## Sus scrofa ANKRD44 – Ankyrin repeat domain 44

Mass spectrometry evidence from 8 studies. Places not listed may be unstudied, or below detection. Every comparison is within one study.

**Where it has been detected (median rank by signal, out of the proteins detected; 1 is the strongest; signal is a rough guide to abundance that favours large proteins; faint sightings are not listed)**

peripheral blood mononuclear cells: no. 410 of 2800 (1 study)
lung: no. 1100 of 2800 (2 studies, 630 to 1600)
ileum: no. 1500 of 3300 (1 study)
jejunum: no. 1700 of 3500 (1 study)
proximal colon: no. 1800 of 3500 (1 study)
distal colon: no. 2200 of 3200 (1 study)
pancreatic ductal organoids: no. 3500 of 8300 (1 study)
lung: no. 3200 of 6100 (1 study)
endometrium: no. 3500 of 5100 (1 study)

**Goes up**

longissimus dorsi muscle of large-body Lijiang pigs | 6 months vs 0 months old, large-body Lijiang pigs | 5.9× (n=3)
longissimus dorsi muscle of small-body Lijiang pigs | 6 months vs 0 months old, small-body Lijiang pigs | 4.4× (n=3)